# DNA-directed RNA polymerase II subunit RPB7 (Polr2g), Rattus norvegicus [P62489]

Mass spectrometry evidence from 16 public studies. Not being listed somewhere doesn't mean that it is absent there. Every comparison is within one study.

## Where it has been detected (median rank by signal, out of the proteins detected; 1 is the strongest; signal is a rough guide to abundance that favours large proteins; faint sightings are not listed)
• heart primordium: no. 1800 of 7200 (1 study)
• primitive heart tube: no. 2000 of 7100 (1 study)
• right ventricle: no. 2300 of 5300 (1 study)
• INS-1 832/13 cells: no. 1900 of 3200 (1 study)
• thymus: no. 2000 of 3800 (1 study)
• left ventricle: no. 2500 of 5400 (1 study)
• astrocytes: no. 2300 of 3700 (1 study)
• right atrium: no. 3200 of 5700 (1 study)
• INS-1 cells: no. 3000 of 5000 (1 study)
• NR8383 cells: no. 3300 of 6000 (1 study)
• glomerulus: no. 3500 of 6200 (1 study)
• left atrium: no. 3400 of 5600 (1 study)
• INS-1E cells: no. 4700 of 10000 (1 study)
• bone marrow mesenchymal stromal cells: no. 4100 of 7300 (1 study)
• frontal cortex: no. 4300 of 6700 (1 study)
• neurointermediate lobe of pituitary: no. 4500 of 7400 (2 studies, 4400 to 4600)
• heart: no. 4500 of 6700 (1 study)

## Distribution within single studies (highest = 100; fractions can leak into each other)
• fractions of INS-1E cells: nucleus 100, cytoplasm 77, whole 48, membranes 29

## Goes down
• 3 days of differentiation vs undifferentiated myoblasts [membrane-enriched fraction of rat L6 myoblast cell line differentiated into myotubes]: 1.4× (n=3)
• 7-day myotubes vs undifferentiated myoblasts [membrane-enriched fraction of rat L6 myoblast cell line differentiated into myotubes]: 1.4× (n=3)

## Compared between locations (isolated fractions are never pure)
• defect callus with scaffold vs contralateral bone, diabetic rats, 21 days [femoral bone tissue of rats]: 1.3× lower (n=4)
• membrane fraction vs total lysate [Rattus norvegicus INS-1E cells]: 1.7× lower (n=3)
• nucleus vs total lysate [Rattus norvegicus INS-1E cells]: 2× higher (n=3)
• left atrium vs left ventricle [heart tissue of rats]: 2.2× lower (n=3)